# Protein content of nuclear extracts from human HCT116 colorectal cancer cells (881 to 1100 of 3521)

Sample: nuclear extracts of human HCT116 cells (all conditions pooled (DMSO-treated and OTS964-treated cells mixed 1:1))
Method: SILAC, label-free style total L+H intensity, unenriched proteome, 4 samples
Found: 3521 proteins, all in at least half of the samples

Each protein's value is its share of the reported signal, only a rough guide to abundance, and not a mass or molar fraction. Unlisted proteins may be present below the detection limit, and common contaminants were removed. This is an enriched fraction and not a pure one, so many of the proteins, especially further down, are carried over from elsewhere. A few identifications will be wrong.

| rank | gene name | protein name | abundance (%) | seen in | usual location |
| --- | --- | --- | --- | --- | --- |
| 881 | SRPRB | Signal recognition particle receptor subunit beta | 0.014 | 4/4 | endoplasmic reticulum |
| 882 | RBM8A | RNA-binding protein 8A | 0.014 | 4/4 | nucleus and cytoplasm |
| 883 | SAP18 | Histone deacetylase complex subunit SAP18 | 0.014 | 4/4 | nucleus and cytoplasm |
| 884 | MRPS27 | Small ribosomal subunit protein mS27 | 0.014 | 4/4 | cytoplasm and mitochondrion |
| 885 | DAP3 | Small ribosomal subunit protein mS29 | 0.014 | 4/4 | mitochondrion |
| 886 | EIF4B | Eukaryotic translation initiation factor 4B | 0.014 | 4/4 |  |
| 887 | SRPRA | Signal recognition particle receptor subunit alpha | 0.014 | 4/4 | endoplasmic reticulum |
| 888 | SLC25A11 | Mitochondrial 2-oxoglutarate/malate carrier protein | 0.014 | 4/4 | mitochondrion |
| 889 | ERP29 | Endoplasmic reticulum resident protein 29 | 0.014 | 4/4 | endoplasmic reticulum and melanosome |
| 890 | RFC2 | Replication factor C subunit 2 | 0.014 | 4/4 | nucleus |
| 891 | ADSS2 | Adenylosuccinate synthetase isozyme 2 | 0.014 | 4/4 | cytoplasm and mitochondrion |
| 892 | SON | Protein SON | 0.014 | 4/4 | nucleus |
| 893 | PLRG1 | Pleiotropic regulator 1 | 0.014 | 4/4 | nucleus |
| 894 | SKP1 | S-phase kinase-associated protein 1 | 0.014 | 4/4 |  |
| 895 | METAP1 | Methionine aminopeptidase 1 | 0.014 | 4/4 | cytoplasm |
| 896 | NOL11 | Nucleolar protein 11 | 0.014 | 4/4 | nucleus and nucleolus |
| 897 | MRPS22 | Small ribosomal subunit protein mS22 | 0.014 | 4/4 | mitochondrion |
| 898 | ESD | S-formylglutathione hydrolase | 0.014 | 4/4 | cytoplasm and cytoplasmic vesicle |
| 899 | EIF3K | Eukaryotic translation initiation factor 3 subunit K | 0.014 | 4/4 | nucleus and cytoplasm |
| 900 | UBAP2L | Ubiquitin-associated protein 2-like | 0.014 | 4/4 | nucleus and chromosome |
| 901 | SNRPE | Small nuclear ribonucleoprotein E | 0.014 | 4/4 | cytoplasm and cytosol |
| 902 | FXR1 | RNA-binding protein FXR1 | 0.014 | 4/4 | cytoplasm and cytoplasmic ribonucleoprotein granule |
| 903 | NUP50 | Nuclear pore complex protein Nup50 | 0.014 | 4/4 | nucleus and nuclear pore complex |
| 904 | LSM2 | U6 snRNA-associated Sm-like protein LSm2 | 0.014 | 4/4 | nucleus |
| 905 | UBTF | Nucleolar transcription factor 1 | 0.014 | 4/4 | nucleus and nucleolus |
| 906 | DSP | Desmoplakin | 0.014 | 4/4 | cell junction and desmosome |
| 907 | UTP15 | U3 small nucleolar RNA-associated protein 15 homolog | 0.013 | 4/4 | nucleus and nucleolus |
| 908 | TRIM72 | Tripartite motif-containing protein 72 | 0.013 | 4/4 | cell membrane and sarcolemma |
| 909 | NAMPT | Nicotinamide phosphoribosyltransferase | 0.013 | 4/4 | nucleus and cytoplasm |
| 910 | UQCRFS1/UQCRFS1P1 | Cytochrome b-c1 complex subunit Rieske, mitochondrial | 0.013 | 4/4 | mitochondrion |
| 911 | WARS1 | Tryptophan--tRNA ligase, cytoplasmic | 0.013 | 4/4 | cytoplasm |
| 912 | AFG3L2 | Mitochondrial inner membrane m-AAA protease component AFG3L2 | 0.013 | 4/4 | mitochondrion |
| 913 | EIF5B | Eukaryotic translation initiation factor 5B | 0.013 | 4/4 | cytoplasm |
| 914 | CBX5 | Chromobox protein homolog 5 | 0.013 | 4/4 | nucleus and chromosome |
| 915 | POLR2B | DNA-directed RNA polymerase II subunit RPB2 | 0.013 | 4/4 | nucleus |
| 916 | HMGN3 | High mobility group nucleosome-binding domain-containing protein 3 | 0.013 | 4/4 | nucleus |
| 917 | RPL7L1 | Ribosomal protein uL30-like | 0.013 | 4/4 |  |
| 918 | S100A16 | Protein S100-A16 | 0.013 | 4/4 | nucleus and nucleolus |
| 919 | TPM3 | Tropomyosin alpha-3 chain | 0.013 | 4/4 | cytoplasm and cytoskeleton |
| 920 | NUP133 | Nuclear pore complex protein Nup133 | 0.013 | 4/4 | nucleus and nuclear pore complex |
| 921 | HDHD5 | Haloacid dehalogenase-like hydrolase domain-containing 5 | 0.013 | 4/4 |  |
| 922 | HNRNPH2 | Heterogeneous nuclear ribonucleoprotein H2 | 0.013 | 4/4 | nucleus and nucleoplasm |
| 923 | SMC1A | Structural maintenance of chromosomes protein 1A | 0.013 | 4/4 | nucleus and chromosome |
| 924 | KMT2A | Histone-lysine N-methyltransferase 2A | 0.013 | 2/4 | nucleus |
| 925 | ANXA7 | Annexin A7 | 0.013 | 4/4 |  |
| 926 | ADH5 | Alcohol dehydrogenase class-3 | 0.013 | 4/4 | cytoplasm |
| 927 | SEPTIN11 | Septin-11 | 0.013 | 4/4 | cytoplasm and cytoskeleton |
| 928 | AK2 | Adenylate kinase 2, mitochondrial | 0.013 | 4/4 | mitochondrion |
| 929 | SLC7A5 | Large neutral amino acids transporter small subunit 1 | 0.013 | 4/4 | apical cell membrane and cell membrane |
| 930 | PMPCB | Mitochondrial-processing peptidase subunit beta | 0.013 | 4/4 | mitochondrion |
| 931 | SMCHD1 | Structural maintenance of chromosomes flexible hinge domain-containing protein 1 | 0.013 | 4/4 | chromosome |
| 932 | ACOT9 | Acyl-coenzyme A thioesterase 9, mitochondrial | 0.013 | 4/4 | mitochondrion |
| 933 | SRSF11 | Serine/arginine-rich splicing factor 11 | 0.013 | 4/4 | nucleus |
| 934 | ELOB | Elongin-B | 0.013 | 4/4 | nucleus |
| 935 | MRPL1 | Large ribosomal subunit protein uL1m | 0.013 | 4/4 | mitochondrion |
| 936 | RFC4 | Replication factor C subunit 4 | 0.013 | 4/4 | nucleus |
| 937 | BYSL | Bystin | 0.013 | 4/4 | cytoplasm and nucleus |
| 938 | UBQLN1 | Ubiquilin-1 | 0.013 | 4/4 | cytoplasm and nucleus |
| 939 | SAMM50 | Sorting and assembly machinery component 50 homolog | 0.013 | 4/4 | mitochondrion and cytoplasm |
| 940 | RTRAF | RNA transcription, translation and transport factor protein | 0.013 | 4/4 | nucleus and cytoplasm |
| 941 | DDX23 | Probable ATP-dependent RNA helicase DDX23 | 0.013 | 4/4 | nucleus and chromosome |
| 942 | SEC22B | Vesicle-trafficking protein SEC22b | 0.013 | 4/4 | endoplasmic reticulum and Golgi |
| 943 | H2AC21 | Histone H2A type 2-B | 0.013 | 4/4 | nucleus and chromosome |
| 944 | ATP5PF | ATP synthase peripheral stalk subunit F6, mitochondrial | 0.013 | 4/4 | mitochondrion |
| 945 | SSR1 | Translocon-associated protein subunit alpha | 0.013 | 4/4 | endoplasmic reticulum |
| 946 | CORO1B | Coronin-1B | 0.013 | 4/4 | cytoplasm and cytoskeleton |
| 947 | COMT | Catechol O-methyltransferase | 0.013 | 4/4 | cytoplasm and cell membrane |
| 948 | CHCHD3 | MICOS complex subunit MIC19 | 0.013 | 4/4 | mitochondrion and cytoplasm |
| 949 | CTR9 | RNA polymerase-associated protein CTR9 homolog | 0.013 | 4/4 | nucleus |
| 950 | PTCD3 | Small ribosomal subunit protein mS39 | 0.013 | 4/4 | mitochondrion |
| 951 | COX6C | Cytochrome c oxidase subunit 6C | 0.013 | 4/4 | mitochondrion |
| 952 | COX7A2 | Cytochrome c oxidase subunit 7A2, mitochondrial | 0.013 | 4/4 | mitochondrion |
| 953 | NOSIP | Nitric oxide synthase-interacting protein | 0.013 | 4/4 | cytoplasm and nucleus |
| 954 | RAE1 | mRNA export factor RAE1 | 0.012 | 4/4 | cytoplasm and nucleus |
| 955 | UCHL5 | Ubiquitin carboxyl-terminal hydrolase isozyme L5 | 0.012 | 4/4 | cytoplasm and nucleus |
| 956 | UBE2L3/UBE2L5 | Ubiquitin-conjugating enzyme E2 L3 | 0.012 | 4/4 | nucleus and cytoplasm |
| 957 | SMC3 | Structural maintenance of chromosomes protein 3 | 0.012 | 4/4 | nucleus and chromosome |
| 958 | DNAJC11 | DnaJ homolog subfamily C member 11 | 0.012 | 4/4 | mitochondrion |
| 959 | PRPF31 | U4/U6 small nuclear ribonucleoprotein Prp31 | 0.012 | 4/4 | nucleus and cajal body |
| 960 | PSMB4 | Proteasome subunit beta type-4 | 0.012 | 4/4 | cytoplasm and nucleus |
| 961 | PTK7 | Inactive tyrosine-protein kinase 7 | 0.012 | 4/4 | membrane and cell junction |
| 962 | PRMT5 | Protein arginine N-methyltransferase 5 | 0.012 | 4/4 | cytoplasm and nucleus |
| 963 | HMGN1 | Non-histone chromosomal protein HMG-14 | 0.012 | 4/4 | nucleus and cytoplasm |
| 964 | MEX3D | RNA-binding protein MEX3D | 0.012 | 4/4 | cytoplasm and nucleus |
| 965 | TCEA1 | Transcription elongation factor A protein 1 | 0.012 | 4/4 | nucleus |
| 966 | TTLL12 | Tubulin--tyrosine ligase-like protein 12 | 0.012 | 4/4 | cytoplasm and midbody |
| 967 | RAVER1 | Ribonucleoprotein PTB-binding 1 | 0.012 | 4/4 | nucleus and cytoplasm |
| 968 | FAT1 | Protocadherin Fat 1 | 0.012 | 4/4 | cell membrane and nucleus |
| 969 | HACD3 | Very-long-chain (3R)-3-hydroxyacyl-CoA dehydratase 3 | 0.012 | 4/4 | endoplasmic reticulum |
| 970 | MRPS7 | Small ribosomal subunit protein uS7m | 0.012 | 4/4 | mitochondrion |
| 971 | SF3B5 | Splicing factor 3B subunit 5 | 0.012 | 4/4 | nucleus |
| 972 | DCXR | L-xylulose reductase | 0.012 | 4/4 | membrane |
| 973 | CAPN2 | Calpain-2 catalytic subunit | 0.012 | 4/4 | cytoplasm and cell membrane |
| 974 | GLS | Glutaminase kidney isoform, mitochondrial | 0.012 | 4/4 | mitochondrion and cytoplasm |
| 975 | VAT1 | Synaptic vesicle membrane protein VAT-1 homolog | 0.012 | 4/4 | cytoplasm and mitochondrion |
| 976 | CELF1 | CUGBP Elav-like family member 1 | 0.012 | 4/4 | nucleus and cytoplasm |
| 977 | PRPF4 | U4/U6 small nuclear ribonucleoprotein Prp4 | 0.012 | 4/4 | nucleus |
| 978 | CUL4B | Cullin-4B | 0.012 | 4/4 | cytoplasm and nucleus |
| 979 | ACTL6A | Actin-like protein 6A | 0.012 | 4/4 | nucleus |
| 980 | YBX3 | Y-box-binding protein 3 | 0.012 | 4/4 | cytoplasm and nucleus |
| 981 | ZMPSTE24 | CAAX prenyl protease 1 homolog | 0.012 | 4/4 | endoplasmic reticulum and nucleus |
| 982 | CLTA | Clathrin light chain A | 0.012 | 4/4 | cytoplasmic vesicle membrane and membrane |
| 983 | CALU | Calumenin | 0.012 | 4/4 | endoplasmic reticulum and Golgi |
| 984 | UBE2V1 | Ubiquitin-conjugating enzyme E2 variant 1 | 0.012 | 4/4 | nucleus |
| 985 | MYO6 | Unconventional myosin-VI | 0.012 | 4/4 | Golgi and nucleus |
| 986 | POLA1 | DNA polymerase alpha catalytic subunit | 0.012 | 4/4 | nucleus and cytoplasm |
| 987 | PCK2 | Phosphoenolpyruvate carboxykinase [GTP], mitochondrial | 0.012 | 4/4 | mitochondrion |
| 988 | MYO1B | Unconventional myosin-Ib | 0.012 | 4/4 |  |
| 989 | CLPX | ATP-dependent clpX-like chaperone, mitochondrial | 0.012 | 4/4 | mitochondrion |
| 990 | DBI | Acyl-CoA-binding protein | 0.012 | 4/4 | endoplasmic reticulum and Golgi |
| 991 | COX5B | Cytochrome c oxidase subunit 5B, mitochondrial | 0.012 | 4/4 | mitochondrion |
| 992 | G3BP2 | Ras GTPase-activating protein-binding protein 2 | 0.012 | 4/4 | cytoplasm and stress granule |
| 993 | MACROH2A2 | Core histone macro-H2A.2 | 0.012 | 4/4 | nucleus and chromosome |
| 994 | UTP18 | U3 small nucleolar RNA-associated protein 18 homolog | 0.012 | 4/4 | nucleus and nucleolus |
| 995 | SNW1 | SNW domain-containing protein 1 | 0.012 | 4/4 | nucleus |
| 996 | DNAJB1 | DnaJ homolog subfamily B member 1 | 0.011 | 4/4 | cytoplasm and nucleus |
| 997 | ABCF1 | ATP-binding cassette sub-family F member 1 | 0.011 | 4/4 | cytoplasm and nucleus |
| 998 | ABCD3 | ATP-binding cassette sub-family D member 3 | 0.011 | 4/4 | peroxisome |
| 999 | AGK | Acylglycerol kinase, mitochondrial | 0.011 | 4/4 | mitochondrion |
| 1000 | KIF5B | Kinesin-1 heavy chain | 0.011 | 4/4 | cytoplasm and cytoskeleton |
| 1001 | POLRMT | DNA-directed RNA polymerase, mitochondrial | 0.011 | 4/4 | mitochondrion |
| 1002 | NDUFA10 | NADH dehydrogenase [ubiquinone] 1 alpha subcomplex subunit 10, mitochondrial | 0.011 | 4/4 | mitochondrion |
| 1003 | DNAJB11 | DnaJ homolog subfamily B member 11 | 0.011 | 4/4 | endoplasmic reticulum |
| 1004 | RCL1 | RNA 3'-terminal phosphate cyclase-like protein | 0.011 | 4/4 | nucleus and nucleolus |
| 1005 | WDR46 | WD repeat-containing protein 46 | 0.011 | 4/4 | nucleus and nucleolus |
| 1006 | NDUFA13 | NADH dehydrogenase [ubiquinone] 1 alpha subcomplex subunit 13 | 0.011 | 4/4 | mitochondrion and nucleus |
| 1007 | PSMB6 | Proteasome subunit beta type-6 | 0.011 | 4/4 | cytoplasm and nucleus |
| 1008 | MRPL4 | Large ribosomal subunit protein uL4m | 0.011 | 4/4 | mitochondrion |
| 1009 | RFC5 | Replication factor C subunit 5 | 0.011 | 4/4 | nucleus |
| 1010 | CIRBP | Cold-inducible RNA-binding protein | 0.011 | 4/4 | nucleus and nucleoplasm |
| 1011 | DHCR24 | Delta(24)-sterol reductase | 0.011 | 4/4 | endoplasmic reticulum and Golgi |
| 1012 | MLEC | Malectin | 0.011 | 4/4 | endoplasmic reticulum |
| 1013 | TWF2 | Twinfilin-2 | 0.011 | 4/4 | cytoplasm and cytoskeleton |
| 1014 | NUP160 | Nuclear pore complex protein Nup160 | 0.011 | 4/4 | nucleus and nuclear pore complex |
| 1015 | ARPC4 | Actin-related protein 2/3 complex subunit 4 | 0.011 | 4/4 | cytoplasm and cytoskeleton |
| 1016 | MRPS2 | Small ribosomal subunit protein uS2m | 0.011 | 4/4 | mitochondrion |
| 1017 | COPS4 | COP9 signalosome complex subunit 4 | 0.011 | 4/4 | cytoplasm and nucleus |
| 1018 | NUP62 | Nuclear pore glycoprotein p62 | 0.011 | 4/4 | nucleus and nuclear pore complex |
| 1019 | CPT1A | Carnitine O-palmitoyltransferase 1, liver isoform | 0.011 | 4/4 | mitochondrion |
| 1020 | PPM1B | Protein phosphatase 1B | 0.011 | 4/4 | cytoplasm and cytosol |
| 1021 | NDUFA4 | Cytochrome c oxidase subunit NDUFA4 | 0.011 | 4/4 | mitochondrion |
| 1022 | TXNRD1 | Thioredoxin reductase 1, cytoplasmic | 0.011 | 4/4 | cytoplasm and nucleus |
| 1023 | OXCT1 | Succinyl-CoA:3-ketoacid coenzyme A transferase 1, mitochondrial | 0.011 | 4/4 | mitochondrion |
| 1024 | CEBPZ | CCAAT/enhancer-binding protein zeta | 0.011 | 4/4 | nucleus |
| 1025 | IGF2BP2 | Insulin-like growth factor 2 mRNA-binding protein 2 | 0.011 | 4/4 | nucleus and cytoplasm |
| 1026 | TOR1AIP1 | Torsin-1A-interacting protein 1 | 0.011 | 4/4 | nucleus |
| 1027 | BLTP1 | Bridge-like lipid transfer protein family member 1 | 0.011 | 4/4 | cell membrane and endoplasmic reticulum |
| 1028 | OCIAD1 | OCIA domain-containing protein 1 | 0.011 | 4/4 | endosome |
| 1029 | PABPC4 | Polyadenylate-binding protein 4 | 0.011 | 4/4 | cytoplasm |
| 1030 | DNTTIP2 | Deoxynucleotidyltransferase terminal-interacting protein 2 | 0.011 | 4/4 | nucleus and nucleolus |
| 1031 | HARS1 | Histidine--tRNA ligase, cytoplasmic | 0.011 | 4/4 | cytoplasm |
| 1032 | SMARCD2 | SWI/SNF-related matrix-associated actin-dependent regulator of chromatin subfamily D member 2 | 0.011 | 4/4 | nucleus |
| 1033 | AAAS | Aladin | 0.011 | 4/4 | nucleus and nuclear pore complex |
| 1034 | DDX56 | Probable ATP-dependent RNA helicase DDX56 | 0.011 | 4/4 | nucleus and nucleolus |
| 1035 | DNM2 | Dynamin-2 | 0.011 | 4/4 | cytoplasm and cytoskeleton |
| 1036 | ATP5ME | ATP synthase F(0) complex subunit e, mitochondrial | 0.011 | 4/4 | mitochondrion |
| 1037 | SORD | Sorbitol dehydrogenase | 0.011 | 4/4 | mitochondrion and cell projection |
| 1038 | PSMD8 | 26S proteasome non-ATPase regulatory subunit 8 | 0.011 | 4/4 |  |
| 1039 | TSR1 | Pre-rRNA-processing protein TSR1 homolog | 0.011 | 4/4 | nucleus and nucleolus |
| 1040 | NAA10 | N-alpha-acetyltransferase 10 | 0.011 | 4/4 | cytoplasm and nucleus |
| 1041 | GRHPR | Glyoxylate reductase/hydroxypyruvate reductase | 0.011 | 4/4 |  |
| 1042 | CPSF1 | Cleavage and polyadenylation specificity factor subunit 1 | 0.011 | 4/4 | nucleus and nucleoplasm |
| 1043 | TRIP12 | E3 ubiquitin-protein ligase TRIP12 | 0.011 | 4/4 | nucleus and nucleoplasm |
| 1044 | SLC25A10 | Mitochondrial dicarboxylate carrier | 0.011 | 4/4 | mitochondrion |
| 1045 | COPB2 | Coatomer subunit beta' | 0.011 | 4/4 | cytoplasm and cytosol |
| 1046 | CSTF3 | Cleavage stimulation factor subunit 3 | 0.011 | 4/4 | nucleus |
| 1047 | NDUFB10 | NADH dehydrogenase [ubiquinone] 1 beta subcomplex subunit 10 | 0.011 | 4/4 | mitochondrion |
| 1048 | TCERG1 | Transcription elongation regulator 1 | 0.011 | 4/4 | nucleus |
| 1049 | LGALS3BP | Galectin-3-binding protein | 0.011 | 4/4 | secreted and extracellular space |
| 1050 | ITGA2 | Integrin alpha-2 | 0.011 | 4/4 | membrane |
| 1051 | EIF4G2 | Eukaryotic translation initiation factor 4 gamma 2 | 0.011 | 4/4 |  |
| 1052 | NOP14 | Nucleolar protein 14 | 0.011 | 4/4 | nucleus and nucleolus |
| 1053 | SART1 | U4/U6.U5 tri-snRNP-associated protein 1 | 0.011 | 4/4 | nucleus |
| 1054 | AKR1A1 | Aldo-keto reductase family 1 member A1 | 0.011 | 4/4 | cytoplasm and cytosol |
| 1055 | TUBB6 | Tubulin beta-6 chain | 0.011 | 4/4 | cytoplasm and cytoskeleton |
| 1056 | SEH1L | Nucleoporin SEH1 | 0.01 | 4/4 | chromosome and centromere |
| 1057 | DSTN | Destrin | 0.01 | 4/4 |  |
| 1058 | PRPS2 | Ribose-phosphate pyrophosphokinase 2 | 0.01 | 4/4 |  |
| 1059 | KPNA3 | Importin subunit alpha-4 | 0.01 | 4/4 | cytoplasm and nucleus |
| 1060 | SUGT1 | Protein SGT1 homolog | 0.01 | 4/4 | cytoplasm and nucleus |
| 1061 | NOL6 | Nucleolar protein 6 | 0.01 | 4/4 | nucleus and nucleolus |
| 1062 | JPT1 | Jupiter microtubule associated homolog 1 | 0.01 | 4/4 | nucleus and cytoplasm |
| 1063 | PRPF3 | U4/U6 small nuclear ribonucleoprotein Prp3 | 0.01 | 4/4 | nucleus |
| 1064 | MRPL37 | Large ribosomal subunit protein mL37 | 0.01 | 4/4 | mitochondrion |
| 1065 | CDCP1 | CUB domain-containing protein 1 | 0.01 | 4/4 | cell membrane and secreted |
| 1066 | KRR1 | KRR1 small subunit processome component homolog | 0.01 | 4/4 | nucleus and nucleolus |
| 1067 | MT2A/MT1G | Metallothionein-2 | 0.01 | 4/4 |  |
| 1068 | TSN | Translin | 0.01 | 4/4 | cytoplasm and nucleus |
| 1069 | IDH2 | Isocitrate dehydrogenase [NADP], mitochondrial | 0.01 | 4/4 | mitochondrion |
| 1070 | ERLIN2 | Erlin-2 | 0.01 | 4/4 | endoplasmic reticulum |
| 1071 | RPF2 | Ribosome production factor 2 homolog | 0.01 | 4/4 | nucleus and nucleolus |
| 1072 | ARCN1 | Coatomer subunit delta | 0.01 | 4/4 | cytoplasm and Golgi |
| 1073 | FDPS | Farnesyl pyrophosphate synthase | 0.01 | 4/4 | cytoplasm |
| 1074 | CAPG | Macrophage-capping protein | 0.01 | 4/4 | nucleus and cytoplasm |
| 1075 | MDC1 | Mediator of DNA damage checkpoint protein 1 | 0.01 | 4/4 | nucleus and chromosome |
| 1076 | ARF4 | ADP-ribosylation factor 4 | 0.01 | 4/4 | Golgi and membrane |
| 1077 | ALDH7A1 | Alpha-aminoadipic semialdehyde dehydrogenase | 0.01 | 4/4 | cytoplasm and cytosol |
| 1078 | MOGS | Mannosyl-oligosaccharide glucosidase | 0.01 | 4/4 | endoplasmic reticulum |
| 1079 | ILVBL | 2-hydroxyacyl-CoA lyase 2 | 0.01 | 4/4 | endoplasmic reticulum |
| 1080 | SEC13 | Protein SEC13 homolog | 0.01 | 4/4 | cytoplasmic vesicle and copii-coated vesicle membrane |
| 1081 | B2M | Beta-2-microglobulin | 0.01 | 4/4 | secreted and cell surface |
| 1082 | ERLIN1 | Erlin-1 | 0.01 | 4/4 | endoplasmic reticulum |
| 1083 | COPS2 | COP9 signalosome complex subunit 2 | 0.01 | 4/4 | cytoplasm and nucleus |
| 1084 | DDX52 | Probable ATP-dependent RNA helicase DDX52 | 0.01 | 4/4 | nucleus and nucleolus |
| 1085 | NCLN | BOS complex subunit NCLN | 0.01 | 4/4 | endoplasmic reticulum |
| 1086 | BCAS2 | Pre-mRNA-splicing factor SPF27 | 0.01 | 4/4 | nucleus and nucleolus |
| 1087 | THOC2 | THO complex subunit 2 | 0.01 | 4/4 | nucleus and cytoplasm |
| 1088 | EIF1 | Eukaryotic translation initiation factor 1 | 0.01 | 4/4 | cytoplasm |
| 1089 | NUDT5 | ADP-sugar pyrophosphatase | 0.01 | 4/4 | nucleus |
| 1090 | EPHX1 | Epoxide hydrolase 1 | 0.0099 | 4/4 | microsome membrane and endoplasmic reticulum |
| 1091 | ACTR2 | Actin-related protein 2 | 0.0099 | 4/4 | cytoplasm and cytoskeleton |
| 1092 | RO60 | RNA-binding protein RO60 | 0.0099 | 4/4 | cytoplasm |
| 1093 | RCN1 | Reticulocalbin-1 | 0.0099 | 4/4 | endoplasmic reticulum |
| 1094 | USP14 | Ubiquitin carboxyl-terminal hydrolase 14 | 0.0099 | 4/4 | cytoplasm and cell membrane |
| 1095 | ANP32E | Acidic leucine-rich nuclear phosphoprotein 32 family member E | 0.0099 | 4/4 | cytoplasm and nucleus |
| 1096 | ANXA4 | Annexin A4 | 0.0098 | 4/4 | zymogen granule membrane |
| 1097 | NOC4L | Nucleolar complex protein 4 homolog | 0.0098 | 4/4 | nucleus and nucleolus |
| 1098 | MRPS9 | Small ribosomal subunit protein uS9m | 0.0098 | 4/4 | mitochondrion |
| 1099 | NDUFA5 | NADH dehydrogenase [ubiquinone] 1 alpha subcomplex subunit 5 | 0.0098 | 4/4 | mitochondrion |
| 1100 | BOLA2 | BolA-like protein 2 | 0.0098 | 4/4 | cytoplasm and nucleus |